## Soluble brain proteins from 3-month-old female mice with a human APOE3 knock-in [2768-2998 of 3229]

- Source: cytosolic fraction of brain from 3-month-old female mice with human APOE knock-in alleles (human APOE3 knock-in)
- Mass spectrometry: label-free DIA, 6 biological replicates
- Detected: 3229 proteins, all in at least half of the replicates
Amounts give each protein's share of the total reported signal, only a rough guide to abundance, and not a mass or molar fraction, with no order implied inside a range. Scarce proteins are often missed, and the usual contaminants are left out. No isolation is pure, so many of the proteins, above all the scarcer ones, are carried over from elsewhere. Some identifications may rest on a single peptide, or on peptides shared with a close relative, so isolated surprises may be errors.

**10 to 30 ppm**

| gene | name | usual location |
| --- | --- | --- |
| Acot1 | Acyl-coenzyme A thioesterase 1 | cytoplasm and cytosol |
| Cbr2 | Carbonyl reductase [NADPH] 2 | mitochondrion |
| Exoc6b | Exocyst complex component 6B |  |
| Fam98a | Protein FAM98A |  |
| Gosr2 | Golgi SNAP receptor complex member 2 | Golgi and endoplasmic reticulum |
| Lrsam1 | E3 ubiquitin-protein ligase LRSAM1 | cytoplasm |
| Mrps15 | Small ribosomal subunit protein uS15m | mitochondrion |
| Myo5b | Unconventional myosin-Vb | cytoplasm |
| Ndufa9 | NADH dehydrogenase [ubiquinone] 1 alpha subcomplex subunit 9, mitochondrial | mitochondrion |
| Nucks1 | Nuclear ubiquitous casein and cyclin-dependent kinase substrate 1 | nucleus and chromosome |
| Osbpl6 | Oxysterol-binding protein-related protein 6 | nucleus and cytoplasm |
| Pik3r1 | Phosphatidylinositol 3-kinase regulatory subunit alpha |  |
| Polr2h | DNA-directed RNA polymerases I, II, and III subunit RPABC3 | nucleus and nucleolus |
| Prdx4 | Peroxiredoxin-4 | cytoplasm and endoplasmic reticulum |
| Psip1 | PC4 and SFRS1-interacting protein | nucleus |
| Sfxn5 | Sideroflexin-5 | mitochondrion |
| Snrnp70 | U1 small nuclear ribonucleoprotein 70 kDa | nucleus and nucleoplasm |
| Ssbp1 | Single-stranded DNA-binding protein, mitochondrial | mitochondrion |
| Ube2j1 | Ubiquitin-conjugating enzyme E2 J1 | endoplasmic reticulum |

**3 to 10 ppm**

| gene | protein name | usual location |
| --- | --- | --- |
| Acsl4 | Long-chain-fatty-acid--CoA ligase 4 | mitochondrion and peroxisome |
| Adcy9 | Adenylate cyclase type 9 | cell membrane |
| Adhfe1 | Hydroxyacid-oxoacid transhydrogenase, mitochondrial | mitochondrion |
| Aifm1 | Apoptosis-inducing factor 1, mitochondrial | mitochondrion and cytoplasm |
| Ankar | Ankyrin and armadillo repeat-containing protein | membrane |
| Ankh | Mineralization regulator ANKH | cell membrane |
| Arhgap26 | Rho GTPase-activating protein 26 | cell junction and focal adhesion |
| Arhgef10 | Rho guanine nucleotide exchange factor 10 |  |
| Arhgef18 | Rho guanine nucleotide exchange factor 18 | cytoplasm and cytoskeleton |
| Arih2 | E3 ubiquitin-protein ligase ARIH2 | nucleus and cytoplasm |
| Armc1 | Armadillo repeat-containing protein 1 | cytoplasm and mitochondrion |
| Armcx3 | Armadillo repeat-containing X-linked protein 3 | mitochondrion and cytoplasm |
| Astn1 | Astrotactin-1 | cell membrane and perikaryon |
| Atg5 | Autophagy protein 5 | cytoplasm and preautophagosomal structure membrane |
| Atp5mk | ATP synthase F(0) complex subunit k, mitochondrial | mitochondrion |
| Bad | Bcl2-associated agonist of cell death | mitochondrion and cytoplasm |
| Bag4 | BAG family molecular chaperone regulator 4 | cytoplasm |
| Bbs1 | BBSome complex member BBS1 | cell projection and cilium membrane |
| Becn1 | Beclin-1 | cytoplasm and Golgi |
| Birc6 | Dual E2 ubiquitin-conjugating enzyme/E3 ubiquitin-protein ligase BIRC6 | Golgi and endosome |
| C3 | Complement C3 | secreted and cell surface |
| Cab39l | Calcium-binding protein 39-like |  |
| Cacna2d2 | Voltage-dependent calcium channel subunit alpha-2/delta-2 | membrane |
| Cars2 | Probable cysteine--tRNA ligase, mitochondrial | mitochondrion |
| Casp3 | Caspase-3 | cytoplasm |
| Ccdc177 | Coiled-coil domain-containing protein 177 |  |
| Ccdc91 | Coiled-coil domain-containing protein 91 | membrane and Golgi |
| Ccz1 | Vacuolar fusion protein CCZ1 homolog | lysosome |
| Cd99l2 | CD99 antigen-like protein 2 | cell membrane and cell junction |
| Cdkn2aip | CDKN2A-interacting protein | nucleus and nucleoplasm |
| Celf1 | CUGBP Elav-like family member 1 | nucleus and cytoplasm |
| Ciao2b | Cytosolic iron-sulfur assembly component 2B | nucleus and cytoplasm |
| Ckap4 | Cytoskeleton-associated protein 4 | endoplasmic reticulum and cell membrane |
| Clic6 | Chloride intracellular channel protein 6 | cytoplasm and cell membrane |
| Cnksr2 | Connector enhancer of kinase suppressor of ras 2 | cytoplasm and membrane |
| Cog4 | Conserved oligomeric Golgi complex subunit 4 | cytoplasm and cytosol |
| Commd5 | COMM domain-containing protein 5 | nucleus and cytoplasm |
| Coq5 | 2-methoxy-6-polyprenyl-1,4-benzoquinol methylase, mitochondrial | mitochondrion |
| Coro6 | Coronin-6 |  |
| Cox6a1 | Cytochrome c oxidase subunit 6A1, mitochondrial | mitochondrion |
| Cpeb3 | Cytoplasmic polyadenylation element-binding protein 3 | cytoplasm and nucleus |
| Cpt2 | Carnitine O-palmitoyltransferase 2, mitochondrial | mitochondrion |
| Cracd | Capping protein-inhibiting regulator of actin dynamics | cytoplasm and cytosol |
| Ctif | CBP80/20-dependent translation initiation factor | cytoplasm and perinuclear region |
| Ddx46 | Probable ATP-dependent RNA helicase DDX46 | nucleus and cajal body |
| Dnaja4 | DnaJ homolog subfamily A member 4 | membrane |
| Dnajb6 | DnaJ homolog subfamily B member 6 | cytoplasm and perinuclear region |
| Dock9 | Dedicator of cytokinesis protein 9 | endomembrane system |
| Dtymk | Thymidylate kinase |  |
| Dyrk1a | Dual specificity tyrosine-phosphorylation-regulated kinase 1A | nucleus |
| Edc4 | Enhancer of mRNA-decapping protein 4 | cytoplasm and p-body |
| Eefsec | Selenocysteine-specific elongation factor | cytoplasm and nucleus |
| Ehbp1 | EH domain-binding protein 1 | cytoplasm and membrane |
| Eif1a | Eukaryotic translation initiation factor 1A | cytoplasm |
| Epha4 | Ephrin type-A receptor 4 | cell membrane and cell projection |
| F8a1 | 40-kDa huntingtin-associated protein | cytoplasm and nucleus |
| Fam107b | Protein FAM107B |  |
| Fdx1 | Adrenodoxin, mitochondrial | mitochondrion |
| Fkbp5 | Peptidyl-prolyl cis-trans isomerase FKBP5 | cytoplasm and nucleus |
| Fyn | Tyrosine-protein kinase Fyn | cytoplasm and nucleus |
| Gatad2b | Transcriptional repressor p66-beta | nucleus and chromosome |
| Gatb | Glutamyl-tRNA(Gln) amidotransferase subunit B, mitochondrial | mitochondrion |
| Gdap1 | Ganglioside-induced differentiation-associated protein 1 | mitochondrion and cytoplasm |
| Ggact | Gamma-glutamylaminecyclotransferase |  |
| Glcci1 | Glucocorticoid-induced transcript 1 protein |  |
| Gna13 | Guanine nucleotide-binding protein subunit alpha-13 | membrane and melanosome |
| Golga2 | Golgin subfamily A member 2 | Golgi and endoplasmic reticulum |
| Golga3 | Golgin subfamily A member 3 | cytoplasm and Golgi |
| Gskip | GSK3B-interacting protein | cytoplasm and nucleus |
| Gtf2f1 | General transcription factor IIF subunit 1 | nucleus |
| Guf1 | Translation factor Guf1, mitochondrial | mitochondrion |
| Hcn1 | Potassium/sodium hyperpolarization-activated cyclic nucleotide-gated channel 1 | cell membrane |
| Hcn2 | Potassium/sodium hyperpolarization-activated cyclic nucleotide-gated channel 2 | cell membrane |
| Hemk2 | Methyltransferase HEMK2 | nucleus |
| Hmgn5 | High mobility group nucleosome-binding domain-containing protein 5 | nucleus |
| Hs1bp3 | HCLS1-binding protein 3 |  |
| Ica1 | Islet cell autoantigen 1 | cytoplasm and cytosol |
| Ikbkb | Inhibitor of nuclear factor kappa-B kinase subunit beta | cytoplasm and nucleus |
| Jpt2 | Jupiter microtubule associated homolog 2 | cytoplasm and nucleus |
| Jup | Junction plakoglobin | cell junction and adherens junction |
| Kazn | Kazrin | cell junction and nucleus |
| Kcnc3 | Voltage-gated potassium channel KCNC3 | cell membrane and presynaptic cell membrane |
| Kctd16 | BTB/POZ domain-containing protein KCTD16 | presynaptic cell membrane and postsynaptic cell membrane |
| Lancl3 | LanC-like protein 3 |  |
| Lgi3 | Leucine-rich repeat LGI family member 3 | secreted and cytoplasmic vesicle |
| Lmbrd2 | G-protein coupled receptor-associated protein LMBRD2 | cell membrane |
| Lpgat1 | Acyl-CoA:lysophosphatidylglycerol acyltransferase 1 | endoplasmic reticulum |
| Lpp | Lipoma-preferred partner homolog | nucleus and cytoplasm |
| Lsm12 | Protein LSM12 | cytoplasm |
| Lsm14b | Protein LSM14 homolog B | cytoplasm and cytoplasmic ribonucleoprotein granule |
| Lsm2 | U6 snRNA-associated Sm-like protein LSm2 | nucleus |
| Lsm7 | U6 snRNA-associated Sm-like protein LSm7 | nucleus |
| Luzp1 | Leucine zipper protein 1 | cytoplasm and cytoskeleton |
| Lysmd1 | LysM and putative peptidoglycan-binding domain-containing protein 1 |  |
| Magoh | Protein mago nashi homolog | nucleus and cytoplasm |
| Maoa | Amine oxidase [flavin-containing] A | mitochondrion |
| Map4k2 | Mitogen-activated protein kinase kinase kinase kinase 2 | cytoplasm and basolateral cell membrane |
| Map4k4 | Mitogen-activated protein kinase kinase kinase kinase 4 | cytoplasm |
| Mast1 | Microtubule-associated serine/threonine-protein kinase 1 | cell membrane and cytoplasm |
| Mb21d2 | Nucleotidyltransferase MB21D2 |  |
| Mcat | Malonyl-CoA-acyl carrier protein transacylase, mitochondrial | mitochondrion |
| Mrrf | Ribosome-recycling factor, mitochondrial | mitochondrion |
| Msi1 | RNA-binding protein Musashi homolog 1 | cytoplasm and nucleus |
| Mtrex | Exosome RNA helicase MTR4 | nucleus and nucleoplasm |
| Mvb12b | Multivesicular body subunit 12B | endosome and late endosome membrane |
| Mzt2 | Mitotic-spindle organizing protein 2 | cytoplasm and cytoskeleton |
| Naa11 | N-alpha-acetyltransferase 11 | cytoplasm and nucleus |
| Nacad | NAC-alpha domain-containing protein 1 | cytoplasm and nucleus |
| Nasp | Nuclear autoantigenic sperm protein | cytoplasm and nucleus |
| Ncbp1 | Nuclear cap-binding protein subunit 1 | nucleus and cytoplasm |
| Ndufa2 | NADH dehydrogenase [ubiquinone] 1 alpha subcomplex subunit 2 | mitochondrion |
| Ndufa6 | NADH dehydrogenase [ubiquinone] 1 alpha subcomplex subunit 6 | mitochondrion |
| Ndufc2 | NADH dehydrogenase [ubiquinone] 1 subunit C2 | mitochondrion |
| Ndufv3 | NADH dehydrogenase [ubiquinone] flavoprotein 3, mitochondrial | mitochondrion |
| Nomo1 | BOS complex subunit NOMO1 | endoplasmic reticulum |
| Ntmt1 | N-terminal Xaa-Pro-Lys N-methyltransferase 1 | nucleus |
| Nudt4 | Diphosphoinositol polyphosphate phosphohydrolase 2 | cytoplasm |
| Nudt9 | ADP-ribose pyrophosphatase, mitochondrial | mitochondrion |
| Nup93 | Nuclear pore complex protein Nup93 | nucleus and nuclear pore complex |
| Ogfr | Opioid growth factor receptor | cytoplasm and nucleus |
| Otud7b | OTU domain-containing protein 7B | cytoplasm and nucleus |
| Pank2 | Pantothenate kinase 2, mitochondrial | cytoplasm and cytosol |
| Parva | Alpha-parvin | cell junction and focal adhesion |
| Pbx1 | Pre-B-cell leukemia transcription factor 1 | nucleus |
| Pfdn6 | Prefoldin subunit 6 |  |
| Phactr4 | Phosphatase and actin regulator 4 | cytoplasm and cell projection |
| Phlpp1 | PH domain leucine-rich repeat-containing protein phosphatase 1 | cytoplasm and membrane |
| Pik3c2a | Phosphatidylinositol 4-phosphate 3-kinase C2 domain-containing subunit alpha | cell membrane and cytoplasmic vesicle |
| Plaat3 | Phospholipase A and acyltransferase 3 | cell membrane and cytoplasm |
| Plekho2 | Pleckstrin homology domain-containing family O member 2 |  |
| Pnck | Calcium/calmodulin-dependent protein kinase type 1B | cytoplasm and nucleus |
| Polr2a | DNA-directed RNA polymerase II subunit RPB1 | nucleus and cytoplasm |
| Polr2b | DNA-directed RNA polymerase II subunit RPB2 | nucleus |
| Pon2 | Serum paraoxonase/arylesterase 2 | membrane |
| Ppp1r3f | Protein phosphatase 1 regulatory subunit 3F | membrane |
| Ppp4r3a | Serine/threonine-protein phosphatase 4 regulatory subunit 3A | cytoplasm and cytoskeleton |
| Prkci | Protein kinase C iota type | cytoplasm and membrane |
| Prkg1 | cGMP-dependent protein kinase 1 | cytoplasm |
| Prnp | Major prion protein | cell membrane and Golgi |
| Prpf31 | U4/U6 small nuclear ribonucleoprotein Prp31 | nucleus and cajal body |
| Prrc2b | Protein PRRC2B |  |
| Psme3ip1 | PSME3-interacting protein | nucleus |
| Psmg2 | Proteasome assembly chaperone 2 | nucleus |
| Ptp4a2 | Protein tyrosine phosphatase type IVA 2 | cell membrane and early endosome |
| Ptpn5 | Tyrosine-protein phosphatase non-receptor type 5 | endoplasmic reticulum and cytoplasm |
| Ptprs | Receptor-type tyrosine-protein phosphatase S | cell membrane and cell projection |
| Purg | Purine-rich element-binding protein gamma | nucleus |
| Q8C3W1 | Uncharacterized protein C1orf198 homolog | cytoplasm |
| Rcc1 | Regulator of chromosome condensation | nucleus and chromosome |
| Rcn1 | Reticulocalbin-1 | endoplasmic reticulum |
| Renbp | N-acylglucosamine 2-epimerase |  |
| Rftn2 | Raftlin-2 | cell membrane |
| Rmnd5a | E3 ubiquitin-protein ligase RMND5A | nucleus and nucleoplasm |
| Rnf11 | RING finger protein 11 | early endosome and recycling endosome |
| Rnf170 | E3 ubiquitin-protein ligase RNF170 | endoplasmic reticulum |
| Rpap3 | RNA polymerase II-associated protein 3 |  |
| Rras2 | Ras-related protein R-Ras2 | cell membrane and Golgi |
| Rrm2b | Ribonucleoside-diphosphate reductase subunit M2 B | cytoplasm and nucleus |
| Sat2 | Thialysine N-epsilon-acetyltransferase | cytoplasm |
| Scg3 | Secretogranin-3 | cytoplasmic vesicle and secretory vesicle |
| Scn2a | Sodium channel protein type 2 subunit alpha | cell membrane |
| Sdc3 | Syndecan-3 | cell membrane |
| Sdcbp | Syntenin-1 | cell junction and focal adhesion |
| Sdsl | Serine dehydratase-like |  |
| Sema7a | Semaphorin-7A | cell membrane |
| Serpina3m | Serine protease inhibitor A3M | secreted |
| Sestd1 | SEC14 domain and spectrin repeat-containing protein 1 |  |
| Sgpl1 | Sphingosine-1-phosphate lyase 1 | endoplasmic reticulum |
| Shank1 | SH3 and multiple ankyrin repeat domains protein 1 | cytoplasm and synapse |
| Slc9a6 | Sodium/hydrogen exchanger 6 | endosome membrane and recycling endosome membrane |
| Smarcc2 | SWI/SNF complex subunit SMARCC2 | nucleus |
| Smpd3 | Sphingomyelin phosphodiesterase 3 | Golgi and cell membrane |
| Snx7 | Sorting nexin-7 | early endosome membrane |
| Spata2l | Spermatogenesis-associated protein 2-like protein |  |
| Spock2 | Testican-2 | secreted and extracellular space |
| Sqstm1 | Sequestosome-1 | cytoplasmic vesicle and autophagosome |
| Srp14 | Signal recognition particle 14 kDa protein | cytoplasm |
| Srprb | Signal recognition particle receptor subunit beta | endoplasmic reticulum |
| Ssr1 | Translocon-associated protein subunit alpha | endoplasmic reticulum |
| Ssr4 | Translocon-associated protein subunit delta | endoplasmic reticulum |
| Stim1 | Stromal interaction molecule 1 | cell membrane and endoplasmic reticulum |
| Stn1 | CST complex subunit STN1 | nucleus and chromosome |
| Strbp | Spermatid perinuclear RNA-binding protein | cytoplasm and cytoskeleton |
| Stum | Protein stum homolog | membrane |
| Stx17 | Syntaxin-17 | endoplasmic reticulum and smooth endoplasmic reticulum membrane |
| Tbc1d15 | TBC1 domain family member 15 | cytoplasm |
| Thrap3 | Thyroid hormone receptor-associated protein 3 | nucleus and nucleoplasm |
| Tiam1 | Rho guanine nucleotide exchange factor TIAM1 | cell junction and cell membrane |
| Tmpo | Lamina-associated polypeptide 2, isoforms beta/delta/epsilon/gamma | nucleus and chromosome |
| Tmx1 | Thioredoxin-related transmembrane protein 1 | endoplasmic reticulum and mitochondrion |
| Tprkb | EKC/KEOPS complex subunit Tprkb | cytoplasm and cytosol |
| Tra2a | Transformer-2 protein homolog alpha | nucleus |
| Trappc10 | Trafficking protein particle complex subunit 10 | Golgi |
| Trip12 | E3 ubiquitin-protein ligase TRIP12 | nucleus and nucleoplasm |
| Trir | Telomerase RNA component interacting RNase |  |
| Tsc1 | Hamartin | lysosome and cytoplasm |
| Ube2f | NEDD8-conjugating enzyme UBE2F |  |
| Ubr3 | E3 ubiquitin-protein ligase UBR3 | membrane |
| Uck2 | Uridine-cytidine kinase 2 |  |
| Urm1 | Ubiquitin-related modifier 1 | cytoplasm |
| Usp13 | Ubiquitin carboxyl-terminal hydrolase 13 | cytoplasm |
| Vps11 | Vacuolar protein sorting-associated protein 11 homolog | late endosome membrane and lysosome |
| Vps25 | Vacuolar protein-sorting-associated protein 25 | cytoplasm and endosome membrane |
| Vps37c | Vacuolar protein sorting-associated protein 37C | late endosome membrane |
| Wnk1 | Serine/threonine-protein kinase WNK1 | cytoplasm and nucleus |
| Wnk3 | Serine/threonine-protein kinase WNK3 | cytoplasm |
| Xpo4 | Exportin-4 | cytoplasm and nucleus |
| Yif1b | Protein YIF1B | endoplasmic reticulum and Golgi |
| Yrdc | Threonylcarbamoyl-AMP synthase | cytoplasm and mitochondrion |
| Znf385a | Zinc finger protein 385A | cytoplasm and nucleus |
| Zng1 | Zinc-regulated GTPase metalloprotein activator 1 | nucleus |
| Znrd2 | Protein ZNRD2 | cytoplasm |